Homo sapiens KRT36 Keratin, type I cuticular Ha6

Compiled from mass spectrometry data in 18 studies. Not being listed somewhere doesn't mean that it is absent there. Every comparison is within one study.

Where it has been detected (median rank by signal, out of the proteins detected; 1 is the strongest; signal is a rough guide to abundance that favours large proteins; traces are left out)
  hair shaft | rank 56 of 440 (2 studies, 27 to 84)
  oral squamous cell carcinoma | rank 280 of 4600 (1 study)
  seminal vesicle | rank 450 of 1800 (1 study)
  thyroid | rank 510 of 2200 (1 study)
  saliva | rank 300 of 740 (5 studies, 100 to 550)
  saliva (microbial community with Homo sapiens) | rank 410 of 1400 (1 study)
  dental plaque (microbial community with Homo sapiens) | rank 910 of 2500 (1 study)
  anus | rank 1500 of 2600 (1 study)
  tonsil | rank 1800 of 3600 (2 studies, 1500 to 2100)
  esophagus | rank 2100 of 3400 (1 study)
  adrenal gland | rank 2400 of 3600 (1 study)
  melanoma | rank 3600 of 7300 (1 study)
  organotypic epidermis | rank 4500 of 6700 (1 study)
  head and neck squamous cell carcinoma tumor | rank 6400 of 9200 (1 study)

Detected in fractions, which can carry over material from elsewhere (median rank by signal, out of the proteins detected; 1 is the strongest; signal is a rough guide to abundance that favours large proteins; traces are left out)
  skin, amyloid fibril extract | rank 430 of 1900 (1 study)

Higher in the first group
  gefitinib (48 h) vs untreated, both with control siRNA, in human A431 epidermoid carcinoma cells: 1.5-fold (n=3)
  toxic epidermal necrolysis vs healthy skin, in pan-cytokeratin-positive keratinocytes laser-microdissected from FFPE skin biopsies of people: 1.8-fold (n=5)